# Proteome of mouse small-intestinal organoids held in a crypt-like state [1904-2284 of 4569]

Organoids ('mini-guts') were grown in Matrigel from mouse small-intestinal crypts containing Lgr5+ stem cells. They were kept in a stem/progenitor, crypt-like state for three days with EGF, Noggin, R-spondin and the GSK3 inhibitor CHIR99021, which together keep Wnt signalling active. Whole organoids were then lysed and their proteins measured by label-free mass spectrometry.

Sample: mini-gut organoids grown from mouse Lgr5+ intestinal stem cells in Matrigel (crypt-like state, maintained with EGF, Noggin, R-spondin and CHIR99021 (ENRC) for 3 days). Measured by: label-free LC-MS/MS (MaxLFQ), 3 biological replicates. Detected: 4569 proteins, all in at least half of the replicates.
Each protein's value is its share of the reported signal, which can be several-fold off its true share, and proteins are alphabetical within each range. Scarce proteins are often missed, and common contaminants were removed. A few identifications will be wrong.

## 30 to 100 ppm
Abcb8 (Mitochondrial potassium channel ATP-binding subunit)
Abhd11 (sn-1-specific diacylglycerol lipase ABHD11)
Abi1 (Abl interactor 1)
Acad11 (Acyl-CoA dehydrogenase family member 11)
Acadsb (Short/branched chain specific acyl-CoA dehydrogenase, mitochondrial)
Acot13 (Acyl-coenzyme A thioesterase 13)
Acot7 (Cytosolic acyl coenzyme A thioester hydrolase)
Acp6 (Lysophosphatidic acid phosphatase type 6)
Acsf2 (Medium-chain acyl-CoA ligase ACSF2, mitochondrial)
Acsm3 (Acyl-coenzyme A synthetase ACSM3, mitochondrial)
Adam10 (Disintegrin and metalloproteinase domain-containing protein 10)
Adi1 (Acireductone dioxygenase)
Adpgk (ADP-dependent glucokinase)
Agmat (Guanidino acid hydrolase, mitochondrial)
Alg5 (Dolichyl-phosphate beta-glucosyltransferase)
Ap1s1 (AP-1 complex subunit sigma-1A)
App (Amyloid-beta precursor protein)
Arhgef1 (Rho guanine nucleotide exchange factor 1)
Arhgef16 (Rho guanine nucleotide exchange factor 16)
Arl1 (ADP-ribosylation factor-like protein 1)
Arl6ip5 (PRA1 family protein 3)
Arpp19 (cAMP-regulated phosphoprotein 19)
As3mt (Arsenite methyltransferase)
Asah1 (Acid ceramidase)
Ash2l (Set1/Ash2 histone methyltransferase complex subunit ASH2)
Atox1 (Copper transport protein ATOX1)
Atp6v0d1 (V-type proton ATPase subunit d 1)
Atp6v1c1 (V-type proton ATPase subunit C 1)
Aup1 (Lipid droplet-regulating VLDL assembly factor AUP1)
Bak1 (Bcl-2 homologous antagonist/killer)
Baz1a (Bromodomain adjacent to zinc finger domain protein 1A)
Bcas2 (Pre-mRNA-splicing factor SPF27)
Bcl2l14 (Apoptosis facilitator Bcl-2-like protein 14)
Birc6 (Dual E2 ubiquitin-conjugating enzyme/E3 ubiquitin-protein ligase BIRC6)
Bola1 (BolA-like protein 1)
Bphl (Serine hydrolase BPHL)
Bud23 (18S rRNA (guanine-N(7))-methyltransferase)
Capg (Macrophage-capping protein)
Capn2 (Calpain-2 catalytic subunit)
Carmil1 (F-actin-uncapping protein LRRC16A)
Cask (Peripheral plasma membrane protein CASK)
Cbr4 (3-oxoacyl-[acyl-carrier-protein] reductase)
Cd151 (CD151 antigen)
Cd81 (CD81 antigen)
Cda (Cytidine deaminase)
Cdc73 (Parafibromin)
Cdipt (CDP-diacylglycerol--inositol 3-phosphatidyltransferase)
Cdk2 (Cyclin-dependent kinase 2)
Cdx2 (Homeobox protein CDX-2)
Cebpz (CCAAT/enhancer-binding protein zeta)
Cers2 (Ceramide synthase 2)
Cfdp1 (Craniofacial development protein 1)
Chmp1a (Charged multivesicular body protein 1a)
Chmp2a (Charged multivesicular body protein 2a)
Clpb (Mitochondrial disaggregase)
Cmtr1 (Cap-specific mRNA (nucleoside-2'-O-)-methyltransferase 1)
Coasy (Bifunctional coenzyme A synthase)
Comt (Catechol O-methyltransferase)
Copg2 (Coatomer subunit gamma-2)
Cops3 (COP9 signalosome complex subunit 3)
Cops5 (COP9 signalosome complex subunit 5)
Cops6 (COP9 signalosome complex subunit 6)
Cops7b (COP9 signalosome complex subunit 7b)
Cox7c (Cytochrome c oxidase subunit 7C, mitochondrial)
Cpd (Carboxypeptidase D)
Cpne1 (Copine-1)
Cpsf1 (Cleavage and polyadenylation specificity factor subunit 1)
Crk (Adapter molecule crk)
Crot (Peroxisomal carnitine O-octanoyltransferase)
Csnk2a2 (Casein kinase II subunit alpha')
Csrp1 (Cysteine and glycine-rich protein 1)
Cstf1 (Cleavage stimulation factor subunit 1)
Cstf2 (Cleavage stimulation factor subunit 2)
Ctbp1 (C-terminal-binding protein 1)
Ctcf (Transcriptional repressor CTCF)
Ctr9 (RNA polymerase-associated protein CTR9 homolog)
Cul4b (Cullin-4B)
Cwc15 (Spliceosome-associated protein CWC15 homolog)
Cwc22 (Pre-mRNA-splicing factor CWC22 homolog)
Cyp2c29 (Cytochrome P450 2C29)
Dars2 (Aspartate--tRNA ligase, mitochondrial)
Ddc (Aromatic-L-amino-acid decarboxylase)
Ddx10 (Probable ATP-dependent RNA helicase DDX10)
Ddx56 (Probable ATP-dependent RNA helicase DDX56)
Denr (Density-regulated protein)
Diaph1 (Protein diaphanous homolog 1)
Dlg1 (Disks large homolog 1)
Dnajc5 (DnaJ homolog subfamily C member 5)
Dock11 (Dedicator of cytokinesis protein 11)
Dpf2 (Zinc finger protein ubi-d4)
Dpm1 (Dolichol-phosphate mannosyltransferase subunit 1)
Dpp4 (Dipeptidyl peptidase 4)
Drg2 (Developmentally-regulated GTP-binding protein 2)
Dtymk (Thymidylate kinase)
Ehmt1 (Histone-lysine N-methyltransferase EHMT1)
Eif2b5 (Translation initiation factor eIF2B subunit epsilon)
Elac2 (Zinc phosphodiesterase ELAC protein 2)
Elp2 (Elongator complex protein 2)
Emc2 (ER membrane protein complex subunit 2)
Emc7 (Endoplasmic reticulum membrane protein complex subunit 7)
Endod1 (Endonuclease domain-containing 1 protein)
Ephb2 (Ephrin type-B receptor 2)
Ermp1 (Endoplasmic reticulum metallopeptidase 1)
Ethe1 (Persulfide dioxygenase ETHE1, mitochondrial)
Exosc6 (Exosome complex component MTR3)
F11r (Junctional adhesion molecule A)
Fabp2 (Fatty acid-binding protein, intestinal)
Fam83h (Protein FAM83H)
Fam98a (Protein FAM98A)
Fam98b (Protein FAM98B)
Farp1 (FERM, ARHGEF and pleckstrin domain-containing protein 1)
Fblim1 (Filamin-binding LIM protein 1)
Fip1l1 (Pre-mRNA 3'-end-processing factor FIP1)
Frk (Tyrosine-protein kinase FRK)
Fth1 (Ferritin heavy chain)
Fundc2 (FUN14 domain-containing protein 2)
Fyco1 (FYVE and coiled-coil domain-containing protein 1)
Galk2 (N-acetylgalactosamine kinase)
Gatad2a (Transcriptional repressor p66 alpha)
Gatad2b (Transcriptional repressor p66-beta)
Gfm2 (Ribosome-releasing factor 2, mitochondrial)
Gigyf2 (GRB10-interacting GYF protein 2)
Gna13 (Guanine nucleotide-binding protein subunit alpha-13)
Gng5 (Guanine nucleotide-binding protein G(I)/G(S)/G(O) subunit gamma-5)
Gsdmd (Gasdermin-D)
Gstt1 (Glutathione S-transferase theta-1)
Gstt2 (Glutathione S-transferase theta-2)
Gtf2f1 (General transcription factor IIF subunit 1)
Hars2 (Histidine--tRNA ligase, mitochondrial)
Hccs (Holocytochrome c-type synthase)
Hexa (Beta-hexosaminidase subunit alpha)
Hibch (3-hydroxyisobutyryl-CoA hydrolase, mitochondrial)
Hip1r (Huntingtin-interacting protein 1-related protein)
Hk1 (Hexokinase-1)
Hnrnpdl (Heterogeneous nuclear ribonucleoprotein D-like)
Hook1 (Protein Hook homolog 1)
Hsd17b8 ((3R)-3-hydroxyacyl-CoA dehydrogenase)
Htatip2 (Protein HTATIP2)
Ints3 (Integrator complex subunit 3)
Itga3 (Integrin alpha-3)
Jpt1 (Jupiter microtubule associated homolog 1)
Kif2a (Kinesin-like protein KIF2A)
Kifc1 (Kinesin-like protein KIFC1)
Klc4 (Kinesin light chain 4)
Lactb2 (Endoribonuclease LACTB2)
Lars2 (Probable leucine--tRNA ligase, mitochondrial)
Las1l (Ribosomal biogenesis protein LAS1L)
Lclat1 (Lysocardiolipin acyltransferase 1)
Lig3 (DNA ligase 3)
Lmf2 (Lipase maturation factor 2)
Lnpep (Leucyl-cystinyl aminopeptidase)
Lrpap1 (Alpha-2-macroglobulin receptor-associated protein)
Lrrc40 (Leucine-rich repeat-containing protein 40)
Lsm2 (U6 snRNA-associated Sm-like protein LSm2)
Lsm8 (U6 snRNA-associated Sm-like protein LSm8)
Lypla2 (Acyl-protein thioesterase 2)
Mad2l1 (Mitotic spindle assembly checkpoint protein MAD2A)
Maob (Amine oxidase [flavin-containing] B)
Map2k2 (Dual specificity mitogen-activated protein kinase kinase 2)
Map2k3 (Dual specificity mitogen-activated protein kinase kinase 3)
Mapre2 (Microtubule-associated protein RP/EB family member 2)
Marchf5 (E3 ubiquitin-protein ligase MARCHF5)
Mbnl1 (Muscleblind-like protein 1)
Mfap1b/Mfap1a (Microfibrillar-associated protein 1B)
Mfge8 (Lactadherin)
Micu1 (Calcium uptake protein 1, mitochondrial)
Mob1b/Mob1a (MOB kinase activator 1B)
Mphosph10 (U3 small nucleolar ribonucleoprotein protein MPP10)
Mrpl17 (Large ribosomal subunit protein bL17m)
Mrpl20 (Large ribosomal subunit protein bL20m)
Mrpl27 (Large ribosomal subunit protein bL27m)
Mrpl30 (Large ribosomal subunit protein uL30m)
Mrpl44 (Large ribosomal subunit protein mL44)
Mrpl53 (Large ribosomal subunit protein mL53)
Mrps24 (Small ribosomal subunit protein uS3m)
Mrps6 (Small ribosomal subunit protein bS6m)
Msi2 (RNA-binding protein Musashi homolog 2)
Msmo1 (Methylsterol monooxygenase 1)
Msra (Mitochondrial peptide methionine sulfoxide reductase)
Mtnd1 (NADH-ubiquinone oxidoreductase chain 1)
Mtpap (Poly(A) RNA polymerase, mitochondrial)
Mtx2 (Metaxin-2)
Myg1 (MYG1 exonuclease)
Naa10/Naa11 (N-alpha-acetyltransferase 10)
Naa25 (N-alpha-acetyltransferase 25, NatB auxiliary subunit)
Nae1 (NEDD8-activating enzyme E1 regulatory subunit)
Naga (Alpha-N-acetylgalactosaminidase)
Naxe (NAD(P)H-hydrate epimerase)
Ncoa5 (Nuclear receptor coactivator 5)
Ndufaf2 (NADH dehydrogenase [ubiquinone] 1 alpha subcomplex assembly factor 2)
Ndufs5 (NADH dehydrogenase [ubiquinone] iron-sulfur protein 5)
Nedd4l (E3 ubiquitin-protein ligase NEDD4-like)
Nfu1 (NFU1 iron-sulfur cluster scaffold homolog, mitochondrial)
Nif3l1 (NIF3-like protein 1)
Nip7 (60S ribosome subunit biogenesis protein NIP7 homolog)
Nipsnap3b (Protein NipSnap homolog 3B)
Nop10 (H/ACA ribonucleoprotein complex subunit 3)
Nop14 (Nucleolar protein 14)
Npc2 (NPC intracellular cholesterol transporter 2)
Nptn (Neuroplastin)
Nt5c (5'(3')-deoxyribonucleotidase, cytosolic type)
Nt5c2 (Cytosolic purine 5'-nucleotidase)
Nucb2 (Nucleobindin-2)
Nudt2 (Bis(5'-nucleosyl)-tetraphosphatase [asymmetrical])
Nup37 (Nucleoporin Nup37)
Nup88 (Nuclear pore complex protein Nup88)
Nvl (Nuclear valosin-containing protein-like)
Osbp (Oxysterol-binding protein 1)
Ostf1 (Osteoclast-stimulating factor 1)
Palld (Palladin)
Pdcd5 (Programmed cell death protein 5)
Pdk1 ([Pyruvate dehydrogenase (acetyl-transferring)] kinase isozyme 1, mitochondrial)
Pds5b (Sister chromatid cohesion protein PDS5 homolog B)
Pigk (GPI-anchor transamidase)
Plscr1 (Phospholipid scramblase 1)
Pmvk (Phosphomevalonate kinase)
Pno1 (RNA-binding protein PNO1)
Polr2c (DNA-directed RNA polymerase II subunit RPB3)
Polrmt (DNA-directed RNA polymerase, mitochondrial)
Pon3 (Serum paraoxonase/lactonase 3)
Ppan (Suppressor of SWI4 1 homolog)
Ppip5k2 (Inositol hexakisphosphate and diphosphoinositol-pentakisphosphate kinase 2)
Ppl (Periplakin)
Ppp2r1b (Serine/threonine-protein phosphatase 2A 65 kDa regulatory subunit A beta isoform)
Ppp5c (Serine/threonine-protein phosphatase 5)
Ppp6c (Serine/threonine-protein phosphatase 6 catalytic subunit)
Ppp6r3 (Serine/threonine-protein phosphatase 6 regulatory subunit 3)
Prkaa1 (5'-AMP-activated protein kinase catalytic subunit alpha-1)
Prkaca (cAMP-dependent protein kinase catalytic subunit alpha)
Prkag1 (5'-AMP-activated protein kinase subunit gamma-1)
Prkcd (Protein kinase C delta type)
Prrc2a (Protein PRRC2A)
Psph (Phosphoserine phosphatase)
Ptpa (Serine/threonine-protein phosphatase 2A activator)
Ptpn23 (Tyrosine-protein phosphatase non-receptor type 23)
Pum1 (Pumilio homolog 1)
Pwp2 (Periodic tryptophan protein 2 homolog)
Rab27b (Ras-related protein Rab-27B)
Rad21 (Double-strand-break repair protein rad21 homolog)
Rars2 (Probable arginine--tRNA ligase, mitochondrial)
Rbm10 (RNA-binding protein 10)
Rbm28 (RNA-binding protein 28)
Rcl1 (RNA 3'-terminal phosphate cyclase-like protein)
Reep6 (Receptor expression-enhancing protein 6)
Reg4 (Regenerating islet-derived protein 4)
Rfc1 (Replication factor C subunit 1)
Rfc2 (Replication factor C subunit 2)
Rnf20 (E3 ubiquitin-protein ligase BRE1A)
Rpl7l1 (Large ribosomal subunit protein uL30-like 1)
Rras (Ras-related protein R-Ras)
Rrs1 (Ribosome biogenesis regulatory protein homolog)
Sacs (Sacsin)
Samhd1 (Deoxynucleoside triphosphate triphosphohydrolase SAMHD1)
Sdcbp (Syntenin-1)
Sdf2l1 (Stromal cell-derived factor 2-like protein 1)
Sec24a (Protein transport protein Sec24A)
Seh1l (Nucleoporin SEH1)
Sf3b4 (Splicing factor 3B subunit 4)
Sf3b6 (Splicing factor 3B subunit 6)
Sin3a (Paired amphipathic helix protein Sin3a)
Skic8 (Superkiller complex protein 8)
Slc1a4 (Neutral amino acid transporter A)
Slc39a7 (Zinc transporter SLC39A7)
Slc7a5 (Large neutral amino acids transporter small subunit 1)
Smarcb1 (SWI/SNF-related matrix-associated actin-dependent regulator of chromatin subfamily B member 1)
Smpd4 (Sphingomyelin phosphodiesterase 4)
Snap23 (Synaptosomal-associated protein 23)
Snrpc (U1 small nuclear ribonucleoprotein C)
Snx9 (Sorting nexin-9)
Spcs1 (Signal peptidase complex subunit 1)
Sqle (Squalene monooxygenase)
Srp14 (Signal recognition particle 14 kDa protein)
Srsf9 (Serine/arginine-rich splicing factor 9)
Svil (Supervillin)
Synj2bp (Synaptojanin-2-binding protein)
Taco1 (Translational activator of cytochrome c oxidase 1)
Tamm41 (Phosphatidate cytidylyltransferase, mitochondrial)
Tango2 (Transport and Golgi organization 2 homolog)
Tbca (Tubulin-specific chaperone A)
Tex10 (Testis-expressed protein 10)
Thoc2 (THO complex subunit 2)
Thumpd1 (THUMP domain-containing protein 1)
Tial1 (Nucleolysin TIAR)
Timm23 (Mitochondrial import inner membrane translocase subunit Tim23)
Timm9 (Mitochondrial import inner membrane translocase subunit Tim9)
Tma7 (Translation machinery-associated protein 7)
Tmem30b (Cell cycle control protein 50B)
Tmlhe (Trimethyllysine dioxygenase, mitochondrial)
Tmx2 (Thioredoxin-related transmembrane protein 2)
Tor1aip1 (Torsin-1A-interacting protein 1)
Tpp1 (Tripeptidyl-peptidase 1)
Trip13 (Pachytene checkpoint protein 2 homolog)
Trmt10c (tRNA methyltransferase 10 homolog C)
Trmt112 (Multifunctional methyltransferase subunit TRM112-like protein)
Tsg101 (Tumor susceptibility gene 101 protein)
Tspo (Translocator protein)
Txndc17 (Thioredoxin domain-containing protein 17)
Uba3 (NEDD8-activating enzyme E1 catalytic subunit)
Ube3a (Ubiquitin-protein ligase E3A)
Ubr5 (E3 ubiquitin-protein ligase UBR5)
Ufm1 (Ubiquitin-fold modifier 1)
Urod (Uroporphyrinogen decarboxylase)
Ush1c (Harmonin)
Usp15 (Ubiquitin carboxyl-terminal hydrolase 15)
Usp47 (Ubiquitin carboxyl-terminal hydrolase 47)
Vbp1 (Prefoldin subunit 3)
Vps26a (Vacuolar protein sorting-associated protein 26A)
Wapl (Wings apart-like protein homolog)
Wbp11 (WW domain-binding protein 11)
Wdr77 (Methylosome protein WDR77)
Xpot (Exportin-T)
Znf22 (Zinc finger protein 22)
Znf706 (Zinc finger protein 706)

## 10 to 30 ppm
Abhd14b (Putative protein-lysine deacylase ABHD14B)
Acot1 (Acyl-coenzyme A thioesterase 1)
Acot8 (Acyl-coenzyme A thioesterase 8)
Akap1 (A-kinase anchor protein 1, mitochondrial)
Aldh6a1 (Methylmalonate-semialdehyde/malonate-semialdehyde dehydrogenase [acylating], mitochondrial)
Aqp1 (Aquaporin-1)
Ccdc124 (Coiled-coil domain-containing protein 124)
Cdk4 (Cyclin-dependent kinase 4)
Cdk6 (Cyclin-dependent kinase 6)
Cnot9 (CCR4-NOT transcription complex subunit 9)
Cops7a (COP9 signalosome complex subunit 7a)
Coro7 (Coronin-7)
Cpped1 (Serine/threonine-protein phosphatase CPPED1)
Cpsf7 (Cleavage and polyadenylation specificity factor subunit 7)
Cstf3 (Cleavage stimulation factor subunit 3)
Cul2 (Cullin-2)
Ddrgk1 (DDRGK domain-containing protein 1)
Decr2 (Peroxisomal 2,4-dienoyl-CoA reductase [(3E)-enoyl-CoA-producing])
Dynlrb1 (Dynein light chain roadblock-type 1)
Eml2 (Echinoderm microtubule-associated protein-like 2)
Eny2 (Transcription and mRNA export factor ENY2)
Far1 (Fatty acyl-CoA reductase 1)
Gemin5 (Gem-associated protein 5)
Glrx (Glutaredoxin-1)
Gsk3b (Glycogen synthase kinase-3 beta)
Gstk1 (Glutathione S-transferase kappa 1)
Gstm5 (Glutathione S-transferase Mu 5)
Hsd17b7 (3-keto-steroid reductase/17-beta-hydroxysteroid dehydrogenase 7)
Ier3ip1 (Immediate early response 3-interacting protein 1)
Il1rn (Interleukin-1 receptor antagonist protein)
Ints4 (Integrator complex subunit 4)
Ipo9 (Importin-9)
Kras (GTPase KRas)
Lamtor3 (Ragulator complex protein LAMTOR3)
Map7 (Ensconsin)
Marf1 (Meiosis regulator and mRNA stability factor 1)
Memo1 (Protein MEMO1)
Mfsd10 (Major facilitator superfamily domain-containing protein 10)
Mpdu1 (Mannose-P-dolichol utilization defect 1 protein)
Mrpl50 (Large ribosomal subunit protein mL50)
Mrpl58 (Large ribosomal subunit protein mL62)
Mrps11 (Small ribosomal subunit protein uS11m)
Nol6 (Nucleolar protein 6)
Oxnad1 (Oxidoreductase NAD-binding domain-containing protein 1)
Pam16 (Mitochondrial import inner membrane translocase subunit TIM16)
Papss1 (Bifunctional 3'-phosphoadenosine 5'-phosphosulfate synthase 1)
Pdcd10 (Programmed cell death protein 10)
Pdlim7 (PDZ and LIM domain protein 7)
Pla2g4a (Cytosolic phospholipase A2)
Pof1b (Protein POF1B)
Psmg1 (Proteasome assembly chaperone 1)
Ptpn11 (Tyrosine-protein phosphatase non-receptor type 11)
Pym1 (Partner of Y14 and mago)
Rrp1 (Ribosomal RNA processing protein 1 homolog A)
Scamp2 (Secretory carrier-associated membrane protein 2)
Scamp3 (Secretory carrier-associated membrane protein 3)
Sdhd (Succinate dehydrogenase [ubiquinone] cytochrome b small subunit, mitochondrial)
Sel1l (Protein sel-1 homolog 1)
Sephs1 (Selenide, water dikinase 1)
Slc25a22 (Mitochondrial glutamate carrier 1)
Spryd4 (SPRY domain-containing protein 4)
Strn (Striatin)
Trappc3 (Trafficking protein particle complex subunit 3)
Utp4 (U3 small nucleolar RNA-associated protein 4 homolog)
Vars2 (Valine--tRNA ligase, mitochondrial)
Zc3h4 (Zinc finger CCCH domain-containing protein 4)
Zc3hav1 (Zinc finger CCCH-type antiviral protein 1)
Znf638 (Zinc finger protein 638)